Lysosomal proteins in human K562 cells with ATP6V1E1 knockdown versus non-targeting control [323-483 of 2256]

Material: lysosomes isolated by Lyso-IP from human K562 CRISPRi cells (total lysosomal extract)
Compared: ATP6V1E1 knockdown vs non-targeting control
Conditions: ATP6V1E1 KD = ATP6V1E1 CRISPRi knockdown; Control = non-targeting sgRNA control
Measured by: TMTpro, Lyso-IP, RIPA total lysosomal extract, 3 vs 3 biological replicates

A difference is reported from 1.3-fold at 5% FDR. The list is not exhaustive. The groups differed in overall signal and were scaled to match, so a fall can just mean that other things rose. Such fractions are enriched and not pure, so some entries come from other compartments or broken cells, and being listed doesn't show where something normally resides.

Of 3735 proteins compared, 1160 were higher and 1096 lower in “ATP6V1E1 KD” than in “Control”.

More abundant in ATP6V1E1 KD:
GPR107 (Protein GPR107): 2.9-fold, 3/3 agree, q=7e-07; PLEKHB2 (Pleckstrin homology domain-containing family B member 2): 2.9-fold, 3/3 agree, q=6e-07; B2M (Beta-2-microglobulin): 2.9-fold, 3/3 agree, q=4e-07; MARCHF3 (E3 ubiquitin-protein ligase MARCHF3): 2.9-fold, 3/3 agree, q=2e-06; DSG2 (Desmoglein-2): 2.9-fold, 3/3 agree, q=1e-07; FURIN (Furin): 2.9-fold, 3/3 agree, q=5e-07; CHIC1 (Cysteine-rich hydrophobic domain-containing protein 1): 2.9-fold, 3/3 agree, q=3e-06; MMP15 (Matrix metalloproteinase-15): 2.9-fold, 3/3 agree, q=1e-06; KCT2 (Keratinocyte-associated transmembrane protein 2): 2.9-fold, 3/3 agree, q=5e-07; EFCAB14 (EF-hand calcium-binding domain-containing protein 14): 2.9-fold, 3/3 agree, q=4e-07; CD81 (CD81 antigen): 2.8-fold, 3/3 agree, q=4e-07; RB1CC1 (RB1-inducible coiled-coil protein 1): 2.8-fold, 3/3 agree, q=1e-07; SCD (Stearoyl-CoA desaturase): 2.8-fold, 3/3 agree, q=8e-08; VAMP2 (Vesicle-associated membrane protein 2): 2.8-fold, 3/3 agree, q=9e-08; TMEM184B (Transmembrane protein 184B): 2.8-fold, 3/3 agree, q=2e-07; LDHB (L-lactate dehydrogenase B chain): 2.8-fold, 3/3 agree, q=1e-06; YIPF5 (Protein YIPF5): 2.8-fold, 3/3 agree, q=6e-07; SPPL3 (Signal peptide peptidase-like 3): 2.8-fold, 3/3 agree, q=1e-05; TGFBR3 (Transforming growth factor beta receptor type 3): 2.8-fold, 3/3 agree, q=1e-07; RNF149 (E3 ubiquitin-protein ligase RNF149): 2.8-fold, 3/3 agree, q=2e-06; TNFRSF10B (Tumor necrosis factor receptor superfamily member 10B): 2.8-fold, 3/3 agree, q=3e-07; TMEM115 (Transmembrane protein 115): 2.8-fold, 3/3 agree, q=9e-08; POLD3 (DNA polymerase delta subunit 3): 2.8-fold, 3/3 agree, q=4e-06; FN1 (Fibronectin): 2.7-fold, 3/3 agree, q=6e-07; MAN1A1 (Mannosyl-oligosaccharide 1,2-alpha-mannosidase IA): 2.7-fold, 3/3 agree, q=3e-07; NEK9 (Serine/threonine-protein kinase Nek9): 2.7-fold, 3/3 agree, q=5e-07; TNFRSF12A (Tumor necrosis factor receptor superfamily member 12A): 2.7-fold, 3/3 agree, q=2e-06; LRP12 (Low-density lipoprotein receptor-related protein 12): 2.7-fold, 3/3 agree, q=2e-05; DBI (Acyl-CoA-binding protein): 2.7-fold, 3/3 agree, q=1e-06.
PBXIP1 (Pre-B-cell leukemia transcription factor-interacting protein 1): 2.7-fold, 3/3 agree, q=6e-08; SPART (Spartin): 2.7-fold, 3/3 agree, q=8e-08; MGRN1 (E3 ubiquitin-protein ligase MGRN1): 2.7-fold, 3/3 agree, q=7e-07; ADAM10 (Disintegrin and metalloproteinase domain-containing protein 10): 2.6-fold, 3/3 agree, q=5e-07; LRIG2 (Leucine-rich repeats and immunoglobulin-like domains protein 2): 2.6-fold, 3/3 agree, q=9e-07; GOSR1 (Golgi SNAP receptor complex member 1): 2.6-fold, 3/3 agree, q=3e-07; FKBP1A (Peptidyl-prolyl cis-trans isomerase FKBP1A): 2.6-fold, 3/3 agree, q=1e-07; ME1 (NADP-dependent malic enzyme): 2.6-fold, 3/3 agree, q=3e-06; BET1L (BET1-like protein): 2.6-fold, 3/3 agree, q=1e-05; CST3 (Cystatin-C): 2.6-fold, 3/3 agree, q=7e-07; FUNDC1 (FUN14 domain-containing protein 1): 2.6-fold, 3/3 agree, q=2e-05; KISS1R (KiSS-1 receptor): 2.6-fold, 3/3 agree, q=2e-06; SLC16A9 (Monocarboxylate transporter 9): 2.6-fold, 3/3 agree, q=9e-07; SMIM7 (Small integral membrane protein 7): 2.6-fold, 3/3 agree, q=2e-07; RTN4 (Reticulon-4): 2.6-fold, 3/3 agree, q=1e-06; HSD17B7 (3-keto-steroid reductase/17-beta-hydroxysteroid dehydrogenase 7): 2.6-fold, 3/3 agree, q=4e-07; SLC6A8 (Sodium- and chloride-dependent creatine transporter 1): 2.6-fold, 3/3 agree, q=2e-07; YOD1 (Ubiquitin thioesterase OTU1): 2.6-fold, 3/3 agree, q=3e-07; ZDHHC14 (Palmitoyltransferase ZDHHC14): 2.6-fold, 3/3 agree, q=3e-06; CD36 (Platelet glycoprotein 4): 2.6-fold, 3/3 agree, q=7e-07; MFF (Mitochondrial fission factor): 2.6-fold, 3/3 agree, q=1e-07; RNF24 (RING finger protein 24): 2.6-fold, 3/3 agree, q=1e-05; SLC35B2 (Adenosine 3'-phospho 5'-phosphosulfate transporter 1): 2.6-fold, 3/3 agree, q=6e-07; TMEM230 (Transmembrane protein 230): 2.5-fold, 3/3 agree, q=1e-06; KCNH2 (Voltage-gated inwardly rectifying potassium channel KCNH2): 2.5-fold, 3/3 agree, q=3e-05; MFAP3 (Microfibril-associated glycoprotein 3): 2.5-fold, 3/3 agree, q=6e-06; DAG1 (Dystroglycan 1): 2.5-fold, 3/3 agree, q=1e-07; BNIP3 (BCL2/adenovirus E1B 19 kDa protein-interacting protein 3): 2.5-fold, 3/3 agree, q=1e-06; FAT1 (Protocadherin Fat 1): 2.5-fold, 3/3 agree, q=1e-06.
SAR1B (Small COPII coat GTPase SAR1B): 2.5-fold, 3/3 agree, q=5e-07; TSPAN13 (Tetraspanin-13): 2.5-fold, 3/3 agree, q=6e-06; PEF1 (Peflin): 2.5-fold, 3/3 agree, q=8e-06; SLC20A1 (Sodium-dependent phosphate transporter 1): 2.5-fold, 3/3 agree, q=1e-05; TMEM87A (Transmembrane protein 87A): 2.5-fold, 3/3 agree, q=1e-06; STUB1 (E3 ubiquitin-protein ligase CHIP): 2.5-fold, 3/3 agree, q=1e-06; SAR1A (Small COPII coat GTPase SAR1A): 2.5-fold, 3/3 agree, q=4e-07; TMED1 (Transmembrane emp24 domain-containing protein 1): 2.5-fold, 3/3 agree, q=7e-06; KIAA0040 (Uncharacterized protein KIAA0040): 2.5-fold, 3/3 agree, q=2e-07; ANKRD46 (Ankyrin repeat domain-containing protein 46): 2.5-fold, 3/3 agree, q=2e-06; TRIM32 (E3 ubiquitin-protein ligase TRIM32): 2.5-fold, 3/3 agree, q=1e-06; FTH1 (Ferritin heavy chain): 2.5-fold, 3/3 agree, q=1e-05; FGFR1 (Fibroblast growth factor receptor 1): 2.5-fold, 3/3 agree, q=9e-06; FAM219A (Protein FAM219A): 2.5-fold, 3/3 agree, q=1e-06; PGK2 (Phosphoglycerate kinase 2): 2.5-fold, 3/3 agree, q=3e-05; SLC38A2 (Sodium-coupled neutral amino acid symporter 2): 2.5-fold, 3/3 agree, q=2e-06; ENSA (Alpha-endosulfine): 2.5-fold, 3/3 agree, q=4e-06; BET1 (BET1 homolog): 2.5-fold, 3/3 agree, q=2e-07; TYRO3 (Tyrosine-protein kinase receptor TYRO3): 2.5-fold, 3/3 agree, q=1e-05; TRAM1 (Translocating chain-associated membrane protein 1): 2.5-fold, 3/3 agree, q=4e-05; SLC39A14 (Metal cation symporter ZIP14): 2.4-fold, 3/3 agree, q=7e-07; DHCR7 (7-dehydrocholesterol reductase): 2.4-fold, 3/3 agree, q=5e-07.

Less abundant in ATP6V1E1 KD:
THOC5 (THO complex subunit 5): 2.8-fold, 3/3 agree, q=3e-06; HNRNPA3 (Heterogeneous nuclear ribonucleoprotein A3): 2.8-fold, 3/3 agree, q=3e-07; SMARCA1 (SWI/SNF-related matrix-associated actin-dependent regulator of chromatin subfamily A member 1): 2.8-fold, 3/3 agree, q=2e-06; IQGAP1 (Ras GTPase-activating-like protein IQGAP1): 2.8-fold, 3/3 agree, q=5e-07; U2SURP (U2 snRNP-associated SURP motif-containing protein): 2.8-fold, 3/3 agree, q=1e-07; CHERP (Calcium homeostasis endoplasmic reticulum protein): 2.7-fold, 3/3 agree, q=5e-07; ACTN1 (Alpha-actinin-1): 2.7-fold, 3/3 agree, q=3e-07; SRRM1 (Serine/arginine repetitive matrix protein 1): 2.7-fold, 3/3 agree, q=3e-07; PUF60 (Poly(U)-binding-splicing factor PUF60): 2.7-fold, 3/3 agree, q=1e-07; SENP2 (Sentrin-specific protease 2): 2.7-fold, 3/3 agree, q=1e-06; FLNA (Filamin-A): 2.7-fold, 3/3 agree, q=4e-07; TMOD3 (Tropomodulin-3): 2.7-fold, 3/3 agree, q=3e-07; SUPT16H (FACT complex subunit SPT16): 2.7-fold, 3/3 agree, q=2e-07; PTMA (Prothymosin alpha): 2.7-fold, 3/3 agree, q=0.0001; DHX15 (ATP-dependent RNA helicase DHX15): 2.7-fold, 3/3 agree, q=1e-07; DDX47 (Probable ATP-dependent RNA helicase DDX47): 2.7-fold, 3/3 agree, q=5e-07; SMC3 (Structural maintenance of chromosomes protein 3): 2.7-fold, 3/3 agree, q=2e-07; HIP1R (Huntingtin-interacting protein 1-related protein): 2.7-fold, 3/3 agree, q=9e-07; AFDN (Afadin): 2.7-fold, 3/3 agree, q=5e-07; KHDRBS1 (KH domain-containing, RNA-binding, signal transduction-associated protein 1): 2.7-fold, 3/3 agree, q=5e-07; GAA (Lysosomal alpha-glucosidase): 2.7-fold, 3/3 agree, q=1e-06; KIF22 (Kinesin-like protein KIF22): 2.7-fold, 3/3 agree, q=1e-06; CCAR2 (Cell cycle and apoptosis regulator protein 2): 2.7-fold, 3/3 agree, q=1e-06; SCRIB (Protein scribble homolog): 2.7-fold, 3/3 agree, q=5e-07; HNRNPA1 (Heterogeneous nuclear ribonucleoprotein A1): 2.7-fold, 3/3 agree, q=7e-07; HNRNPDL (Heterogeneous nuclear ribonucleoprotein D-like): 2.7-fold, 3/3 agree, q=3e-07; HNRNPD (Heterogeneous nuclear ribonucleoprotein D0): 2.7-fold, 3/3 agree, q=1e-06; DDX56 (Probable ATP-dependent RNA helicase DDX56): 2.6-fold, 3/3 agree, q=2e-07; PLBD2 (Putative phospholipase B-like 2): 2.6-fold, 3/3 agree, q=1e-06.
INCENP (Inner centromere protein): 2.6-fold, 3/3 agree, q=5e-07; SF3B2 (Splicing factor 3B subunit 2): 2.6-fold, 3/3 agree, q=6e-07; SAFB (Scaffold attachment factor B1): 2.6-fold, 3/3 agree, q=2e-07; SPTA1 (Spectrin alpha chain, erythrocytic 1): 2.6-fold, 3/3 agree, q=7e-06; WDR59 (GATOR2 complex protein WDR59): 2.6-fold, 3/3 agree, q=6e-05; MPP1 (55 kDa erythrocyte membrane protein): 2.6-fold, 3/3 agree, q=2e-06; DIMT1 (Dimethyladenosine transferase): 2.6-fold, 3/3 agree, q=7e-07; TJP1 (Tight junction protein 1): 2.6-fold, 3/3 agree, q=5e-07; SH2D3A (SH2 domain-containing protein 3A): 2.6-fold, 3/3 agree, q=2e-06; DUSP11 (RNA/RNP complex-1-interacting phosphatase): 2.6-fold, 3/3 agree, q=2e-05; MCM6 (DNA replication licensing factor MCM6): 2.6-fold, 3/3 agree, q=2e-07; CHD1 (Chromodomain-helicase-DNA-binding protein 1): 2.6-fold, 3/3 agree, q=5e-07; ALKBH5 (RNA demethylase ALKBH5): 2.6-fold, 3/3 agree, q=5e-07; HNRNPL (Heterogeneous nuclear ribonucleoprotein L): 2.6-fold, 3/3 agree, q=1e-06; NPRL2 (GATOR1 complex protein NPRL2): 2.6-fold, 3/3 agree, q=0.0003; MCM2 (DNA replication licensing factor MCM2): 2.6-fold, 3/3 agree, q=1e-07; PDS5B (Sister chromatid cohesion protein PDS5 homolog B): 2.6-fold, 3/3 agree, q=9e-07; ELOA (Elongin-A): 2.6-fold, 3/3 agree, q=5e-07; TENT2 (Poly(A) RNA polymerase GLD2): 2.6-fold, 3/3 agree, q=1e-06; SMU1 (WD40 repeat-containing protein SMU1): 2.6-fold, 3/3 agree, q=2e-07; ACTN2 (Alpha-actinin-2): 2.6-fold, 3/3 agree, q=2e-06; PPP1R18 (Phostensin): 2.6-fold, 3/3 agree, q=3e-05; CHAF1A (Chromatin assembly factor 1 subunit A): 2.6-fold, 3/3 agree, q=2e-06; DDX18 (ATP-dependent RNA helicase DDX18): 2.6-fold, 3/3 agree, q=5e-06; ABL1 (Tyrosine-protein kinase ABL1): 2.6-fold, 3/3 agree, q=1e-05; MDC1 (Mediator of DNA damage checkpoint protein 1): 2.6-fold, 3/3 agree, q=3e-06; SETSIP (Protein SETSIP): 2.6-fold, 3/3 agree, q=1e-05; UTP3 (Something about silencing protein 10): 2.6-fold, 3/3 agree, q=1e-06; DNAJC8 (DnaJ homolog subfamily C member 8): 2.6-fold, 3/3 agree, q=3e-06.
DDX46 (Probable ATP-dependent RNA helicase DDX46): 2.6-fold, 3/3 agree, q=3e-06; ERCC2 (General transcription and DNA repair factor IIH helicase subunit XPD): 2.6-fold, 3/3 agree, q=5e-07; SNRNP70 (U1 small nuclear ribonucleoprotein 70 kDa): 2.6-fold, 3/3 agree, q=1e-06; BOP1 (Ribosome biogenesis protein BOP1): 2.6-fold, 3/3 agree, q=6e-07; ATP13A2 (Polyamine-transporting ATPase 13A2): 2.6-fold, 3/3 agree, q=9e-07; HLTF (Helicase-like transcription factor): 2.5-fold, 3/3 agree, q=2e-07; PPIG (Peptidyl-prolyl cis-trans isomerase G): 2.5-fold, 3/3 agree, q=1e-06; BCR (Breakpoint cluster region protein): 2.5-fold, 3/3 agree, q=7e-06; MNAT1 (CDK-activating kinase assembly factor MAT1): 2.5-fold, 3/3 agree, q=9e-07; FLNB (Filamin-B): 2.5-fold, 3/3 agree, q=1e-06; MCM4 (DNA replication licensing factor MCM4): 2.5-fold, 3/3 agree, q=3e-07; RRP9 (U3 small nucleolar RNA-interacting protein 2): 2.5-fold, 3/3 agree, q=4e-06; RCC2 (Protein RCC2): 2.5-fold, 3/3 agree, q=2e-07; LUC7L3 (Luc7-like protein 3): 2.5-fold, 3/3 agree, q=4e-07; HOXA4 (Homeobox protein Hox-A4): 2.5-fold, 3/3 agree, q=3e-07; HNRNPU (Heterogeneous nuclear ribonucleoprotein U): 2.5-fold, 3/3 agree, q=1e-06; GTF2I (General transcription factor II-I): 2.5-fold, 3/3 agree, q=4e-07; PICALM (Phosphatidylinositol-binding clathrin assembly protein): 2.5-fold, 3/3 agree, q=1e-06; CORO1A (Coronin-1A): 2.5-fold, 3/3 agree, q=3e-06; MIOS (GATOR2 complex protein MIOS): 2.5-fold, 3/3 agree, q=3e-05; WDR24 (GATOR2 complex protein WDR24): 2.5-fold, 3/3 agree, q=3e-05; SRSF9 (Serine/arginine-rich splicing factor 9): 2.5-fold, 3/3 agree, q=7e-07; SSRP1 (FACT complex subunit SSRP1): 2.5-fold, 3/3 agree, q=1e-07.